Endothelial lipase (Lipg), Mus musculus

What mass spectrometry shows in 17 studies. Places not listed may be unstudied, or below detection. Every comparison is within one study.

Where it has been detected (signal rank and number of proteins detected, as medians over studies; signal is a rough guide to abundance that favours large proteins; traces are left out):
- sperm	no. 1500 of 4200 (3 studies, 1200 to 2100)
- mIMCD3 cells	no. 1800 of 5400 (1 study)
- subcutaneous adipose tissue	no. 2700 of 8700 (1 study)
- ovary	no. 3100 of 5900 (1 study)
- podocytes	no. 4400 of 7400 (1 study)
- IMG microglial cells	no. 5300 of 8300 (1 study)
- lung	no. 5900 of 9400 (2 studies, 5900 to 6000)

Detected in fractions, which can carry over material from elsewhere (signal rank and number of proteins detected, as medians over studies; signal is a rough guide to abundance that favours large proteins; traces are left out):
- keratinocytes, culture medium	no. 50 of 330 (1 study)

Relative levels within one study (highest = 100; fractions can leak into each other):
- fractions of 4T1 cells: small extracellular vesicles 100, motile vesicles 28, 2800 g pellet 15, large extracellular vesicles 11, down to blebbisomes 9

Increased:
- Candida albicans infection (5 days) vs PBS injection — flow-sorted bone marrow neutrophils of adult mice — quantified only in C. albicans infected (n=3)
- LPS (100 ng/ml, 24 h) vs untrained — macrophages differentiated in culture from mouse Hoxb8 progenitors with M-CSF — quantified only in LPS (n=4)
- poly(I:C) (10 µg/ml, 24 h) vs untrained — macrophages differentiated in culture from mouse Hoxb8 progenitors with M-CSF — quantified only in poly(I:C) (n=4)

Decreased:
- Wnt5a/Wnt5b double knockout vs wild type, both given DSS — blood neutrophils from adult mice with DSS-induced colitis — 3.1-fold (n=3)
- Foxn1 overexpression vs GFP control, both in normoxia — cultured mouse keratinocytes co-cultured with dermal fibroblasts — 1.6-fold
- bleomycin-induced fibrosis at day 28 vs healthy day 0 — lung tissue of mice — 1.9-fold (n=4)

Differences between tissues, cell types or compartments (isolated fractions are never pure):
- MoVes vs small EVs — extracellular vesicles from mouse 4T1 breast cancer cells — 3.3-fold lower (n=3)
- MoVes vs large EVs — extracellular vesicles from mouse 4T1 breast cancer cells — 2.1-fold higher (n=3)
- kidney vs liver, ZT7 — Mus musculus nuclear extract — 2.4-fold higher (n=3)